**Rattus norvegicus Ubiquitin-conjugating enzyme E2Q family member 2-like (Ube2q2l) [D4ADP2]**

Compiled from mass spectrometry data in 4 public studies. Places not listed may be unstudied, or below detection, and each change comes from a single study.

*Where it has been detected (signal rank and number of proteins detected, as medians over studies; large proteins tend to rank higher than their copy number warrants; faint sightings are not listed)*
- cardiomyocytes — #3300 of 5500 (1 study)
- neurointermediate lobe of pituitary — #4400 of 7800 (1 study)
- INS-1E cells — #5900 of 10000 (1 study)

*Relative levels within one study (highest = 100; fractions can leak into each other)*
- fractions of INS-1E cells: cytoplasm 100, whole 39, nucleus 16

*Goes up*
- neonatal rat ventricular myocytes in culture | Tbx18 transduction vs GFP transduction | 1.6-fold (n=5)

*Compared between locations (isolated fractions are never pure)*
- Rattus norvegicus INS-1E cells | cytoplasm vs total lysate | 2-fold higher (n=3)